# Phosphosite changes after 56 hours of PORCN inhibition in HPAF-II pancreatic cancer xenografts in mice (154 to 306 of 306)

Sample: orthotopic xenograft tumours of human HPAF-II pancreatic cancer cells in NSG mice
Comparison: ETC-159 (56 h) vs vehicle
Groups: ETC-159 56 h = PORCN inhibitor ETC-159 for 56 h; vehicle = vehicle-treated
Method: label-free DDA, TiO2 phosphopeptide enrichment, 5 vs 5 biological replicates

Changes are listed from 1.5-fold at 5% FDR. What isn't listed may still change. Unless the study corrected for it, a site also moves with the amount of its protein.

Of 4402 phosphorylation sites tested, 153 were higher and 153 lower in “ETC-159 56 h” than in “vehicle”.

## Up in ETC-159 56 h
Gene	Residue	Protein id	Fold change
ARHGAP1	S51	Q07960	2.1×
FAM83E	S386	Q2M2I3	2.1×
TJP1	S297	Q07157	2.1×
EPHA2	S897	P29317	2.1×
TPRN	S274	Q4KMQ1	2.1×
WASHC2A	S288	Q641Q2	2.1×
NRBP2	T409 and/or T411	Q9NSY0	2×
KIF13B	S1381	Q9NQT8	2×
BCL9L	S954	Q86UU0	2×
ARHGAP45	S23 and/or S25	Q92619	2×
MLPH	T165	Q9BV36	2×
MLPH	S162	Q9BV36	2×
ITPRID2	S1134	P28290	2×
FAM114A1	S196	Q8IWE2	2×
DSP	S2606	P15924	2×
LAD1	S64	O00515	2×
RALGAPB	S359	Q86X10	2×
BIN1	S296	O00499	1.9×
ELF3	S212	P78545	1.9×
RASEF	S377	Q8IZ41	1.9×
CTNND1	S847	O60716	1.9×
PRKD2	S197	Q9BZL6	1.9×
TRIP10	S296	Q15642	1.9×
EPS8L1	T187	Q8TE68	1.9×
RIN2	S306	Q8WYP3	1.9×
SCEL	S347	O95171	1.9×
MISP	S400	Q8IVT2	1.9×
NIBAN2	S692	Q96TA1	1.9×
ARHGEF2	S941	Q92974	1.9×
GPR39	S430	O43194	1.9×
BAIAP2L1	T412	Q9UHR4	1.9×
GRAMD2B	S49	Q96HH9	1.8×
MISP	S395	Q8IVT2	1.8×
DSP	S2608	P15924	1.8×
ARHGAP35	S589	Q9NRY4	1.8×
NIBAN2	S696	Q96TA1	1.8×
EPS8L1	S182	Q8TE68	1.8×
KRT8	S253	P05787	1.8×
AHNAK	S216	Q09666	1.8×
ELF3	S215	P78545	1.8×
TJP2	S1067	Q9UDY2	1.7×
TP53BP1	S1460	Q12888	1.7×
AHNAK	S210	Q09666	1.7×
PCDH1	S986	Q08174	1.7×
NHERF1	S290	O14745	1.7×
ANKS4B	S283	Q8N8V4	1.7×
LMO7	S704	Q8WWI1	1.7×
WASHC2A	S284	Q641Q2	1.7×
CTTN	S405	Q14247	1.7×
PCDH1	S962	Q08174	1.7×
PML	T409	P29590	1.7×
RAPH1	S5 and/or S17	Q70E73	1.7×
TSPYL2	S16	Q9H2G4	1.7×
RAB11FIP1	S202	Q6WKZ4	1.6×
CTTN	T401	Q14247	1.6×
ITPRID2	S1165	P28290	1.6×
MYO9B	T1271	Q13459	1.6×
NUMB	S361	P49757	1.6×
BAZ2A	S496	Q9UIF9	1.6×
MACC1	S115	Q6ZN28	1.6×
MACC1	S116	Q6ZN28	1.6×
AHNAK	S220	Q09666	1.6×
ARHGAP23	S677 and/or T678 and/or S679	Q9P227	1.6×
AHNAK	S135	Q09666	1.6×
AHNAK2	S294	Q8IVF2	1.6×
RAPGEF2	S1120	Q9Y4G8	1.6×
ITPRID2	T1168	P28290	1.6×
RPS6KA3	T365	P51812	1.6×
MYH14	S1969	Q7Z406	1.6×
TACC2	S2321	O95359	1.6×
MYH14	S1983	Q7Z406	1.5×
ADAM9	S758 and/or T761	Q13443	1.5×
GRAMD1B	S274	Q3KR37	1.5×
TJP3	S164	O95049	1.5×
SH2D3A	S125	Q9BRG2	1.5×
OXR1	S201	Q8N573	1.5×
BCL9L	S25	Q86UU0	1.5×

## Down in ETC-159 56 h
Gene	Site	Protein id	Fold change
FLII	S856	Q13045	2.3×
LAD1	S123	O00515	2.3×
NPM1	S243	P06748	2.3×
SMC4	S41	Q9NTJ3	2.3×
NDRG2	S332	Q9UN36	2.3×
BAZ1B	S1342	Q9UIG0	2.3×
EI24	S326 and/or S330	O14681	2.2×
UBAP2L	S609	Q14157	2.2×
NDRG2	T330	Q9UN36	2.2×
PALLD	S1118	Q8WX93	2.2×
BRMS1L	S197	Q5PSV4	2.2×
PDS5B	S1283	Q9NTI5	2.2×
MCM3	T713	P25205	2.2×
SMC4	S22	Q9NTJ3	2.1×
NES	S1418	P48681	2.1×
ATRX	S594	P46100	2.1×
EPB41L1	S546	Q9H4G0	2.1×
WAPL	S221 and/or S226	Q7Z5K2	2.1×
PRAG1	S737	Q86YV5	2.1×
ATRX	S598	P46100	2.1×
CCDC86	S80	Q9H6F5	2.1×
AHNAK2	S5707	Q8IVF2	2.1×
RNF213	S2273	Q63HN8	2.1×
SPEN	S1222	Q96T58	2.1×
PAM	S942	P19021	2.1×
PAM	S946	P19021	2.1×
VIM	S459	P08670	2×
NAF1	S315	Q96HR8	2×
TBC1D10B	T148 and/or T152	Q4KMP7	2×
PTPN12	T509	Q05209	2×
HMGA1	S44	P17096	2×
BAG6	S1117	P46379	2×
HDAC4	S565	P56524	2×
LEMD3	S261	Q9Y2U8	2×
PPAN	S359	Q9NQ55	2×
GTF3C1	S739	Q12789	1.9×
PALLD	S893	Q8WX93	1.9×
PALLD	S1116	Q8WX93	1.9×
HMGA1	S36	P17096	1.9×
SQSTM1	T269	Q13501	1.9×
PNPLA2	S428	Q96AD5	1.9×
DDX21	S121	Q9NR30	1.9×
PELP1	S481	Q8IZL8	1.9×
PALLD	S1121	Q8WX93	1.9×
QSER1	S1211	Q2KHR3	1.8×
BPTF	S2465	Q12830	1.8×
ACTN4	S159	O43707	1.8×
ZRANB2	S153	O95218	1.8×
DEK	S307	P35659	1.8×
BAG6	S113	P46379	1.8×
RUNX1	T14 and/or S21	Q01196	1.8×
ZNF532	S294	Q9HCE3	1.8×
SPINDOC	S148	Q9BUA3	1.7×
PLEC	S1435	Q15149	1.7×
TRIM24	S1025	O15164	1.7×
CBX5	S11 and/or S12 and/or S13	P45973	1.7×
SPINDOC	S152	Q9BUA3	1.7×
CCDC86	S47	Q9H6F5	1.7×
AKAP12	S381	Q02952	1.7×
HDGFL2	S370	Q7Z4V5	1.7×
EXOSC9	S306	Q06265	1.7×
PNN	S347	Q9H307	1.7×
DEK	S306	P35659	1.7×
RREB1	S1320	Q92766	1.6×
HDGFL2	S369	Q7Z4V5	1.6×
PDS5B	S1358	Q9NTI5	1.6×
NECTIN1	S435	Q15223	1.6×
YAP1	T119	P46937	1.6×
SH2D7	T258	A6NKC9	1.6×
NUP214	T670 and/or S678	P35658	1.6×
PNKP	T118	Q96T60	1.6×
SMARCC2	S283	Q8TAQ2	1.6×
NECTIN1	S434	Q15223	1.5×
BOP1	S126 and/or S127	Q14137	1.5×
NGDN	S142	Q8NEJ9	1.5×
PDCD4	S94	Q53EL6	1.5×